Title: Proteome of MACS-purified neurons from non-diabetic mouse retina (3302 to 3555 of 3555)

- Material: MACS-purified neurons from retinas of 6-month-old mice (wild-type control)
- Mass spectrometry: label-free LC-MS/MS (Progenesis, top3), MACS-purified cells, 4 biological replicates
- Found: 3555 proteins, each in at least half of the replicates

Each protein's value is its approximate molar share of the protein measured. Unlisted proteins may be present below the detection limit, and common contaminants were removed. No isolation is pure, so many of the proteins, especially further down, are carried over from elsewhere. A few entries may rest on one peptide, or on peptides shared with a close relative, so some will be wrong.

{"symbol": "PAM16", "protein": "", "organism": "", "amount (ppm)": 1.4}
{"symbol": "SENP1", "protein": "", "organism": "", "amount (ppm)": 1.4}
{"symbol": "DNAL1", "protein": "", "organism": "", "amount (ppm)": 1.4}
{"symbol": "IPO11", "protein": "", "organism": "", "amount (ppm)": 1.4}
{"symbol": "APRT", "protein": "", "organism": "", "amount (ppm)": 1.4}
{"symbol": "RNGTT", "protein": "Rngtt", "organism": "", "amount (ppm)": 1.4}
{"symbol": "RRAS", "protein": "", "organism": "", "amount (ppm)": 1.4}
{"symbol": "SLTM", "protein": "", "organism": "", "amount (ppm)": 1.4}
{"symbol": "SLC24A2", "protein": "", "organism": "", "amount (ppm)": 1.4}
{"symbol": "INSR", "protein": "", "organism": "", "amount (ppm)": 1.4}
{"symbol": "RGS7", "protein": "", "organism": "", "amount (ppm)": 1.4}
{"symbol": "CCNL1", "protein": "", "organism": "", "amount (ppm)": 1.4}
{"symbol": "NUB1", "protein": "", "organism": "", "amount (ppm)": 1.3}
{"symbol": "PRKCI", "protein": "Prkci", "organism": "", "amount (ppm)": 1.3}
{"symbol": "IMPG2", "protein": "", "organism": "", "amount (ppm)": 1.3}
{"symbol": "FOXD2", "protein": "", "organism": "", "amount (ppm)": 1.3}
{"symbol": "RDH10", "protein": "", "organism": "", "amount (ppm)": 1.3}
{"symbol": "OBFC1", "protein": "", "organism": "", "amount (ppm)": 1.3}
{"symbol": "ASF1A", "protein": "", "organism": "", "amount (ppm)": 1.3}
{"symbol": "ALG1", "protein": "", "organism": "", "amount (ppm)": 1.3}
{"symbol": "INA", "protein": "", "organism": "", "amount (ppm)": 1.3}
{"symbol": "1110004F10RIK", "protein": "", "organism": "", "amount (ppm)": 1.3}
{"symbol": "PLEKHB1", "protein": "Plekhb1", "organism": "", "amount (ppm)": 1.3}
{"symbol": "OXSR1", "protein": "", "organism": "", "amount (ppm)": 1.3}
{"symbol": "PITPNM2", "protein": "Pitpnm2", "organism": "", "amount (ppm)": 1.3}
{"symbol": "IGF1R", "protein": "", "organism": "", "amount (ppm)": 1.3}
{"symbol": "TSC1", "protein": "", "organism": "", "amount (ppm)": 1.3}
{"symbol": "ZER1", "protein": "", "organism": "", "amount (ppm)": 1.3}
{"symbol": "AMDHD2", "protein": "Amdhd2", "organism": "", "amount (ppm)": 1.3}
{"symbol": "TDRKH", "protein": "Tdrkh", "organism": "", "amount (ppm)": 1.2}
{"symbol": "POU2F1", "protein": "", "organism": "", "amount (ppm)": 1.2}
{"symbol": "LUC7L", "protein": "", "organism": "", "amount (ppm)": 1.2}
{"symbol": "PDE3A", "protein": "", "organism": "", "amount (ppm)": 1.2}
{"symbol": "SF1", "protein": "", "organism": "", "amount (ppm)": 1.2}
{"symbol": "MRPS25", "protein": "", "organism": "", "amount (ppm)": 1.2}
{"symbol": "RNASEH2B", "protein": "Rnaseh2b", "organism": "", "amount (ppm)": 1.2}
{"symbol": "ANXA1", "protein": "", "organism": "", "amount (ppm)": 1.2}
{"symbol": "GM5884", "protein": "", "organism": "", "amount (ppm)": 1.2}
{"symbol": "SYN3", "protein": "", "organism": "", "amount (ppm)": 1.2}
{"symbol": "RAB30", "protein": "", "organism": "", "amount (ppm)": 1.2}
{"symbol": "MSH3", "protein": "", "organism": "", "amount (ppm)": 1.2}
{"symbol": "PROB1", "protein": "", "organism": "", "amount (ppm)": 1.2}
{"symbol": "PTAR1", "protein": "", "organism": "", "amount (ppm)": 1.2}
{"symbol": "OGFOD1", "protein": "Ogfod1", "organism": "", "amount (ppm)": 1.2}
{"symbol": "9130011E15RIK", "protein": "", "organism": "", "amount (ppm)": 1.2}
{"symbol": "PDE8A", "protein": "", "organism": "", "amount (ppm)": 1.2}
{"symbol": "SLC25A42", "protein": "", "organism": "", "amount (ppm)": 1.2}
{"symbol": "INF2", "protein": "", "organism": "", "amount (ppm)": 1.1}
{"symbol": "GRIK1", "protein": "", "organism": "", "amount (ppm)": 1.1}
{"symbol": "GOLGA7", "protein": "Golga7", "organism": "", "amount (ppm)": 1.1}
{"symbol": "IMPG1", "protein": "", "organism": "", "amount (ppm)": 1.1}
{"symbol": "DIS3L2", "protein": "", "organism": "", "amount (ppm)": 1.1}
{"symbol": "RAB4B", "protein": "", "organism": "", "amount (ppm)": 1.1}
{"symbol": "MAP2K2", "protein": "", "organism": "", "amount (ppm)": 1}
{"symbol": "SLC2A6", "protein": "", "organism": "", "amount (ppm)": 1}
{"symbol": "NDUFB5", "protein": "Ndufb5", "organism": "", "amount (ppm)": 1}
{"symbol": "N28178", "protein": "", "organism": "", "amount (ppm)": 1}
{"symbol": "GSN", "protein": "", "organism": "", "amount (ppm)": 1}
{"symbol": "EIF3J1", "protein": "", "organism": "", "amount (ppm)": 1}
{"symbol": "GCN1L1", "protein": "", "organism": "", "amount (ppm)": 1}
{"symbol": "RGS20", "protein": "", "organism": "", "amount (ppm)": 1}
{"symbol": "SELO", "protein": "", "organism": "", "amount (ppm)": 1}
{"symbol": "ANKS1", "protein": "", "organism": "", "amount (ppm)": 1}
{"symbol": "WBSCR22", "protein": "Wbscr22", "organism": "", "amount (ppm)": 1}
{"symbol": "RPUSD2", "protein": "Rpusd2", "organism": "", "amount (ppm)": 1}
{"symbol": "PHAX", "protein": "", "organism": "", "amount (ppm)": 1}
{"symbol": "FAH", "protein": "", "organism": "", "amount (ppm)": 0.99}
{"symbol": "SMNDC1", "protein": "Smndc1", "organism": "", "amount (ppm)": 0.98}
{"symbol": "DENR", "protein": "", "organism": "", "amount (ppm)": 0.98}
{"symbol": "IIGP1", "protein": "", "organism": "", "amount (ppm)": 0.98}
{"symbol": "SH3BP4", "protein": "", "organism": "", "amount (ppm)": 0.98}
{"symbol": "RPS15", "protein": "", "organism": "", "amount (ppm)": 0.97}
{"symbol": "DOCK9", "protein": "", "organism": "", "amount (ppm)": 0.96}
{"symbol": "ARL5B", "protein": "", "organism": "", "amount (ppm)": 0.96}
{"symbol": "PRMT8", "protein": "", "organism": "", "amount (ppm)": 0.96}
{"symbol": "MGAT1", "protein": "", "organism": "", "amount (ppm)": 0.95}
{"symbol": "HGSNAT", "protein": "Hgsnat", "organism": "", "amount (ppm)": 0.95}
{"symbol": "TSPAN13", "protein": "Tspan13", "organism": "", "amount (ppm)": 0.95}
{"symbol": "9630033F20RIK", "protein": "", "organism": "", "amount (ppm)": 0.94}
{"symbol": "Olfr1034", "protein": "Olfactory receptor", "organism": "Phodopus roborovskii", "amount (ppm)": 0.94}
{"symbol": "PRKCE", "protein": "Prkce", "organism": "", "amount (ppm)": 0.94}
{"symbol": "OCIAD2", "protein": "Ociad2", "organism": "", "amount (ppm)": 0.93}
{"symbol": "MINA", "protein": "", "organism": "", "amount (ppm)": 0.93}
{"symbol": "TCEAL6", "protein": "Tceal6", "organism": "", "amount (ppm)": 0.92}
{"symbol": "RABL3", "protein": "", "organism": "", "amount (ppm)": 0.92}
{"symbol": "CTC1", "protein": "", "organism": "", "amount (ppm)": 0.92}
{"symbol": "STAG1", "protein": "", "organism": "", "amount (ppm)": 0.92}
{"symbol": "SLK", "protein": "", "organism": "", "amount (ppm)": 0.91}
{"symbol": "GRIN1", "protein": "", "organism": "", "amount (ppm)": 0.91}
{"symbol": "MTERF2", "protein": "Mterf2", "organism": "", "amount (ppm)": 0.91}
{"symbol": "COG6", "protein": "", "organism": "", "amount (ppm)": 0.9}
{"symbol": "ACIN1", "protein": "", "organism": "", "amount (ppm)": 0.9}
{"symbol": "MTPN", "protein": "", "organism": "", "amount (ppm)": 0.9}
{"symbol": "MBOAT2", "protein": "Mboat2", "organism": "", "amount (ppm)": 0.89}
{"symbol": "SH3BGRL", "protein": "Sh3bgrl", "organism": "", "amount (ppm)": 0.88}
{"symbol": "UGT2B35", "protein": "", "organism": "", "amount (ppm)": 0.86}
{"symbol": "LRRC37A", "protein": "", "organism": "", "amount (ppm)": 0.86}
{"symbol": "ATAD2", "protein": "", "organism": "", "amount (ppm)": 0.84}
{"symbol": "SLC25A29", "protein": "", "organism": "", "amount (ppm)": 0.84}
{"symbol": "SDHAF1", "protein": "Sdhaf1", "organism": "", "amount (ppm)": 0.83}
{"symbol": "ARHGAP5", "protein": "Arhgap5", "organism": "", "amount (ppm)": 0.83}
{"symbol": "FAU", "protein": "", "organism": "", "amount (ppm)": 0.82}
{"symbol": "PPCDC", "protein": "Ppcdc", "organism": "", "amount (ppm)": 0.82}
{"symbol": "RB1CC1", "protein": "", "organism": "", "amount (ppm)": 0.82}
{"symbol": "BTF3", "protein": "", "organism": "", "amount (ppm)": 0.81}
{"symbol": "POLR2C", "protein": "", "organism": "", "amount (ppm)": 0.81}
{"symbol": "SFT2D2", "protein": "", "organism": "", "amount (ppm)": 0.81}
{"symbol": "KCTD12", "protein": "", "organism": "", "amount (ppm)": 0.81}
{"symbol": "KLF2", "protein": "", "organism": "", "amount (ppm)": 0.81}
{"symbol": "AI837181", "protein": "", "organism": "", "amount (ppm)": 0.8}
{"symbol": "DDX49", "protein": "", "organism": "", "amount (ppm)": 0.8}
{"symbol": "CNOT3", "protein": "", "organism": "", "amount (ppm)": 0.79}
{"symbol": "AAMP", "protein": "", "organism": "", "amount (ppm)": 0.79}
{"symbol": "HACL1", "protein": "", "organism": "", "amount (ppm)": 0.79}
{"symbol": "TNFAIP8", "protein": "Tnfaip8", "organism": "", "amount (ppm)": 0.78}
{"symbol": "VPS11", "protein": "", "organism": "", "amount (ppm)": 0.78}
{"symbol": "DIXDC1", "protein": "Dixdc1", "organism": "", "amount (ppm)": 0.77}
{"symbol": "CASC4", "protein": "", "organism": "", "amount (ppm)": 0.77}
{"symbol": "SENP7", "protein": "", "organism": "", "amount (ppm)": 0.77}
{"symbol": "FAF1", "protein": "", "organism": "", "amount (ppm)": 0.76}
{"symbol": "DDX56", "protein": "", "organism": "", "amount (ppm)": 0.75}
{"symbol": "PLCB3", "protein": "", "organism": "", "amount (ppm)": 0.72}
{"symbol": "ARMC6", "protein": "", "organism": "", "amount (ppm)": 0.7}
{"symbol": "DIMT1", "protein": "", "organism": "", "amount (ppm)": 0.69}
{"symbol": "ATL1", "protein": "", "organism": "", "amount (ppm)": 0.69}
{"symbol": "CEP120", "protein": "", "organism": "", "amount (ppm)": 0.69}
{"symbol": "CHAT", "protein": "", "organism": "", "amount (ppm)": 0.68}
{"symbol": "BC017643", "protein": "", "organism": "", "amount (ppm)": 0.68}
{"symbol": "CDKN2D", "protein": "", "organism": "", "amount (ppm)": 0.66}
{"symbol": "NKX6-1", "protein": "", "organism": "", "amount (ppm)": 0.66}
{"symbol": "9330182L06RIK", "protein": "", "organism": "", "amount (ppm)": 0.65}
{"symbol": "CDKL3", "protein": "", "organism": "", "amount (ppm)": 0.64}
{"symbol": "LIPA", "protein": "", "organism": "", "amount (ppm)": 0.63}
{"symbol": "RHOU", "protein": "", "organism": "", "amount (ppm)": 0.63}
{"symbol": "TRIP10", "protein": "", "organism": "", "amount (ppm)": 0.63}
{"symbol": "COQ2", "protein": "", "organism": "", "amount (ppm)": 0.63}
{"symbol": "EGFLAM", "protein": "Egflam", "organism": "", "amount (ppm)": 0.62}
{"symbol": "NFIC", "protein": "", "organism": "", "amount (ppm)": 0.6}
{"symbol": "RNF185", "protein": "", "organism": "", "amount (ppm)": 0.59}
{"symbol": "ANK", "protein": "", "organism": "", "amount (ppm)": 0.58}
{"symbol": "CDKL2", "protein": "", "organism": "", "amount (ppm)": 0.57}
{"symbol": "BRD2", "protein": "", "organism": "", "amount (ppm)": 0.57}
{"symbol": "PAOX", "protein": "", "organism": "", "amount (ppm)": 0.57}
{"symbol": "CHM", "protein": "", "organism": "", "amount (ppm)": 0.57}
{"symbol": "NUP188", "protein": "", "organism": "", "amount (ppm)": 0.57}
{"symbol": "LRRN2", "protein": "", "organism": "", "amount (ppm)": 0.57}
{"symbol": "OTULIN", "protein": "Otulin", "organism": "", "amount (ppm)": 0.56}
{"symbol": "ABHD17B", "protein": "", "organism": "", "amount (ppm)": 0.56}
{"symbol": "DCLK2", "protein": "", "organism": "", "amount (ppm)": 0.55}
{"symbol": "CASKIN1", "protein": "Caskin1", "organism": "", "amount (ppm)": 0.55}
{"symbol": "MCEE", "protein": "", "organism": "", "amount (ppm)": 0.55}
{"symbol": "GRIA1", "protein": "", "organism": "", "amount (ppm)": 0.55}
{"symbol": "KCNIP1", "protein": "Kcnip1", "organism": "", "amount (ppm)": 0.54}
{"symbol": "NCOA6", "protein": "", "organism": "", "amount (ppm)": 0.54}
{"symbol": "ENPP5", "protein": "", "organism": "", "amount (ppm)": 0.53}
{"symbol": "TMUB1", "protein": "", "organism": "", "amount (ppm)": 0.52}
{"symbol": "DNMT1", "protein": "", "organism": "", "amount (ppm)": 0.52}
{"symbol": "ZMIZ1", "protein": "", "organism": "", "amount (ppm)": 0.52}
{"symbol": "AKT2", "protein": "", "organism": "", "amount (ppm)": 0.52}
{"symbol": "SRPR", "protein": "", "organism": "", "amount (ppm)": 0.51}
{"symbol": "CRABP1", "protein": "Crabp1", "organism": "", "amount (ppm)": 0.51}
{"symbol": "SCPEP1", "protein": "Scpep1", "organism": "", "amount (ppm)": 0.5}
{"symbol": "RFX1", "protein": "", "organism": "", "amount (ppm)": 0.5}
{"symbol": "ARHGEF7", "protein": "Arhgef7", "organism": "", "amount (ppm)": 0.5}
{"symbol": "ENO3", "protein": "", "organism": "", "amount (ppm)": 0.49}
{"symbol": "SEPW1", "protein": "", "organism": "", "amount (ppm)": 0.49}
{"symbol": "ORMDL3", "protein": "Ormdl3", "organism": "", "amount (ppm)": 0.49}
{"symbol": "PES1", "protein": "", "organism": "", "amount (ppm)": 0.46}
{"symbol": "CD209G", "protein": "", "organism": "", "amount (ppm)": 0.46}
{"symbol": "SKIV2L", "protein": "", "organism": "", "amount (ppm)": 0.46}
{"symbol": "GLRA1", "protein": "", "organism": "", "amount (ppm)": 0.45}
{"symbol": "EI24", "protein": "", "organism": "", "amount (ppm)": 0.44}
{"symbol": "MTA1", "protein": "", "organism": "", "amount (ppm)": 0.43}
{"symbol": "RANBP6", "protein": "Ranbp6", "organism": "", "amount (ppm)": 0.43}
{"symbol": "SARAF", "protein": "Saraf", "organism": "", "amount (ppm)": 0.43}
{"symbol": "NUDT14", "protein": "", "organism": "", "amount (ppm)": 0.43}
{"symbol": "TC2N", "protein": "", "organism": "", "amount (ppm)": 0.42}
{"symbol": "GIT1", "protein": "", "organism": "", "amount (ppm)": 0.41}
{"symbol": "SLC27A4", "protein": "", "organism": "", "amount (ppm)": 0.38}
{"symbol": "DOCK7", "protein": "", "organism": "", "amount (ppm)": 0.38}
{"symbol": "MGAT5B", "protein": "", "organism": "", "amount (ppm)": 0.37}
{"symbol": "MRPL3", "protein": "", "organism": "", "amount (ppm)": 0.37}
{"symbol": "VCPIP1", "protein": "Vcpip1", "organism": "", "amount (ppm)": 0.36}
{"symbol": "SLC25A46", "protein": "", "organism": "", "amount (ppm)": 0.36}
{"symbol": "PTPN9", "protein": "", "organism": "", "amount (ppm)": 0.35}
{"symbol": "GLRX5", "protein": "", "organism": "", "amount (ppm)": 0.35}
{"symbol": "PKP1", "protein": "", "organism": "", "amount (ppm)": 0.35}
{"symbol": "LEMD3", "protein": "", "organism": "", "amount (ppm)": 0.35}
{"symbol": "AR", "protein": "", "organism": "", "amount (ppm)": 0.34}
{"symbol": "NCOA5", "protein": "", "organism": "", "amount (ppm)": 0.34}
{"symbol": "ATP7B", "protein": "", "organism": "", "amount (ppm)": 0.33}
{"symbol": "INTS9", "protein": "", "organism": "", "amount (ppm)": 0.33}
{"symbol": "SRRM2", "protein": "", "organism": "", "amount (ppm)": 0.33}
{"symbol": "ARFIP1", "protein": "Arfip1", "organism": "", "amount (ppm)": 0.3}
{"symbol": "ARL2", "protein": "", "organism": "", "amount (ppm)": 0.3}
{"symbol": "PDZD8", "protein": "", "organism": "", "amount (ppm)": 0.3}
{"symbol": "SMARCC1", "protein": "Smarcc1", "organism": "", "amount (ppm)": 0.29}
{"symbol": "DCLK1", "protein": "", "organism": "", "amount (ppm)": 0.29}
{"symbol": "CSRP1", "protein": "", "organism": "", "amount (ppm)": 0.29}
{"symbol": "MAPK8IP3", "protein": "", "organism": "", "amount (ppm)": 0.29}
{"symbol": "MRPS35", "protein": "", "organism": "", "amount (ppm)": 0.29}
{"symbol": "DNAJC19", "protein": "Dnajc19", "organism": "", "amount (ppm)": 0.28}
{"symbol": "SLC29A1", "protein": "", "organism": "", "amount (ppm)": 0.27}
{"symbol": "INTS5", "protein": "", "organism": "", "amount (ppm)": 0.27}
{"symbol": "YTHDF3", "protein": "Ythdf3", "organism": "", "amount (ppm)": 0.25}
{"symbol": "PRMT10", "protein": "", "organism": "", "amount (ppm)": 0.25}
{"symbol": "SUV420H2", "protein": "Suppressor of variegation 4-20 homolog 2", "organism": "Iconisemion striatum", "amount (ppm)": 0.25}
{"symbol": "CCNT1", "protein": "", "organism": "", "amount (ppm)": 0.25}
{"symbol": "GHDC", "protein": "", "organism": "", "amount (ppm)": 0.24}
{"symbol": "TTC23", "protein": "", "organism": "", "amount (ppm)": 0.24}
{"symbol": "Gm20547", "protein": "Complement C2", "organism": "Mus musculus", "amount (ppm)": 0.24}
{"symbol": "TNR", "protein": "", "organism": "", "amount (ppm)": 0.23}
{"symbol": "ZMYM2", "protein": "", "organism": "", "amount (ppm)": 0.22}
{"symbol": "TRMT6", "protein": "", "organism": "", "amount (ppm)": 0.22}
{"symbol": "NUDT4", "protein": "", "organism": "", "amount (ppm)": 0.21}
{"symbol": "MSL1", "protein": "", "organism": "", "amount (ppm)": 0.21}
{"symbol": "NT5C1B", "protein": "", "organism": "", "amount (ppm)": 0.21}
{"symbol": "FBXO3", "protein": "", "organism": "", "amount (ppm)": 0.2}
{"symbol": "EPS15", "protein": "", "organism": "", "amount (ppm)": 0.2}
{"symbol": "FBXW5", "protein": "", "organism": "", "amount (ppm)": 0.2}
{"symbol": "Fam208a", "protein": "TASOR protein", "organism": "Probosciger aterrimus", "amount (ppm)": 0.2}
{"symbol": "SCAF8", "protein": "", "organism": "", "amount (ppm)": 0.19}
{"symbol": "EP400", "protein": "", "organism": "", "amount (ppm)": 0.19}
{"symbol": "MIOS", "protein": "", "organism": "", "amount (ppm)": 0.19}
{"symbol": "SH3PXD2B", "protein": "", "organism": "", "amount (ppm)": 0.18}
{"symbol": "NT5C3B", "protein": "", "organism": "", "amount (ppm)": 0.18}
{"symbol": "MVB12A", "protein": "", "organism": "", "amount (ppm)": 0.17}
{"symbol": "TTC33", "protein": "", "organism": "", "amount (ppm)": 0.17}
{"symbol": "CNNM2", "protein": "", "organism": "", "amount (ppm)": 0.17}
{"symbol": "SEPHS2", "protein": "Sephs2", "organism": "", "amount (ppm)": 0.17}
{"symbol": "RPP40", "protein": "", "organism": "", "amount (ppm)": 0.16}
{"symbol": "MARCKSL1", "protein": "Marcksl1", "organism": "", "amount (ppm)": 0.16}
{"symbol": "STK35", "protein": "", "organism": "", "amount (ppm)": 0.16}
{"symbol": "ANO6", "protein": "", "organism": "", "amount (ppm)": 0.15}
{"symbol": "ADAR", "protein": "", "organism": "", "amount (ppm)": 0.14}
{"symbol": "ATP11A", "protein": "", "organism": "", "amount (ppm)": 0.13}
{"symbol": "ACSL4", "protein": "", "organism": "", "amount (ppm)": 0.12}
{"symbol": "DFNA5", "protein": "", "organism": "", "amount (ppm)": 0.12}
{"symbol": "NEFL", "protein": "", "organism": "", "amount (ppm)": 0.11}
{"symbol": "DAAM1", "protein": "", "organism": "", "amount (ppm)": 0.11}
{"symbol": "DYNC2LI1", "protein": "", "organism": "", "amount (ppm)": 0.11}
{"symbol": "NUP37", "protein": "", "organism": "", "amount (ppm)": 0.11}
{"symbol": "DCP2", "protein": "", "organism": "", "amount (ppm)": 0.097}
{"symbol": "XPO4", "protein": "", "organism": "", "amount (ppm)": 0.079}
{"symbol": "KIN", "protein": "", "organism": "", "amount (ppm)": 0.076}
{"symbol": "MON1B", "protein": "", "organism": "", "amount (ppm)": 0.071}
{"symbol": "LSM7", "protein": "", "organism": "", "amount (ppm)": 0.069}
{"symbol": "NF2", "protein": "", "organism": "", "amount (ppm)": 0.062}
{"symbol": "PPP1R10", "protein": "", "organism": "", "amount (ppm)": 0.049}
{"symbol": "DSG4", "protein": "", "organism": "", "amount (ppm)": 0.049}
{"symbol": "ADARB1", "protein": "Adarb1", "organism": "", "amount (ppm)": 0.037}
{"symbol": "TUBE1", "protein": "", "organism": "", "amount (ppm)": 0.025}
{"symbol": "RC3H1", "protein": "", "organism": "", "amount (ppm)": 0.0054}
{"symbol": "FAM98A", "protein": "", "organism": "", "amount (ppm)": 0.0018}